# Nicotinate-nucleotide pyrophosphorylase [carboxylating] (BNA6) in Saccharomyces cerevisiae

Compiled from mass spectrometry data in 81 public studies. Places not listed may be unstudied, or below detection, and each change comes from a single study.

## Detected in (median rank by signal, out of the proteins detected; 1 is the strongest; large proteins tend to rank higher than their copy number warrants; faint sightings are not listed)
- cultured cells [#970 of 3100 (76 studies, middle half 700 to 1200)]
- meiotic cells [#1300 of 2600 (1 study)]
- colonies [#1300 of 2500 (1 study)]

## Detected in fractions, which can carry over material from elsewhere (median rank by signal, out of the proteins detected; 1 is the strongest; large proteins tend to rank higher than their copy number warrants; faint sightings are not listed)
- cultured cells, cytosol [#700 of 2600 (1 study)]

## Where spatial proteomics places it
- cytosol [yeast cells]

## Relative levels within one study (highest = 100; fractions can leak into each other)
- fractions of cultured cells: whole 100, ER membranes, Rtn1 immunoisolation 20, crude membranes 18, carbonate-washed membranes 11
- fractions of cultured cells: cytosol 100, 12,000 g pellet 18, 3,000 g pellet 15, 6,000 g pellet 13, down to 24,000 g pellet 11

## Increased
- tunicamycin (4 h) vs untreated [wild-type Saccharomyces cerevisiae cells grown in SCD medium]: 1.9-fold (n=4)
- tunicamycin (4 h) vs untreated, in rpn4 deletion cells [wild-type Saccharomyces cerevisiae cells grown in SCD medium]: 1.6-fold (n=4)
- 37 °C for 60 min vs 25 °C, Hsf1-depleted Msn2/4-deleted cells [Saccharomyces cerevisiae cells]: 4.2-fold (n=3)
- Hsf1 depletion with Msn2/Msn4 deletion vs wild type, at 37 °C for 60 min [Saccharomyces cerevisiae cells]: 5-fold (n=3)
- 41°C for 4 h vs 25°C, in wild-type [Saccharomyces cerevisiae BY4741 cells grown in YPD]: 2.1-fold (n=3)
- desiccated and rehydrated soluble fraction vs total lysate [clarified lysate of Saccharomyces cerevisiae BY4742 cells from log-phase culture]: 1.9-fold (n=3)
- ethanol vs glucose as carbon source, wild type [Saccharomyces cerevisiae cells]: 2.5-fold (n=4)
- prior heat shock vs no heat shock, 1 h glucose starvation [haploid Saccharomyces cerevisiae cells grown in SCD medium]: 2.4-fold (n=4)
- prior heat shock vs no heat shock, 1 h glucose starvation with antimycin A [haploid Saccharomyces cerevisiae cells grown in SCD medium]: 1.9-fold (n=4)

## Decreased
- nitrogen limitation (C/N 30) vs carbon limitation [Saccharomyces cerevisiae chemostat cultures at dilution rate 0.2 per hour]: 1.5-fold (n=2)
- nitrogen limitation (C/N 50) vs carbon limitation [Saccharomyces cerevisiae chemostat cultures at dilution rate 0.2 per hour]: 1.7-fold (n=2)
- nitrogen limitation (C/N 115) vs carbon limitation [Saccharomyces cerevisiae chemostat cultures at dilution rate 0.2 per hour]: 1.7-fold (n=2)
- NatA knockout vs wild type, both grown on glycerol [BY4741 yeast cells]: 1.8-fold (n=3)
- rrp6 deletion vs wild type, both naive [Saccharomyces cerevisiae BY4741 rrp6 deletion cells vs Saccharomyces cerevisiae BY4741 wild-type cells]: 2.8-fold (n=4)

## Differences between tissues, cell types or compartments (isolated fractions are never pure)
- Elo3-isolated ER membranes vs whole cell lysate [Saccharomyces cerevisiae cells expressing Elo3 bait grown in SCD complete medium]: 12-fold lower (n=3)
- Rtn1-isolated ER membranes vs whole cell lysate [Saccharomyces cerevisiae cells expressing Rtn1 bait grown in SCD complete medium]: 9.3-fold lower (n=3)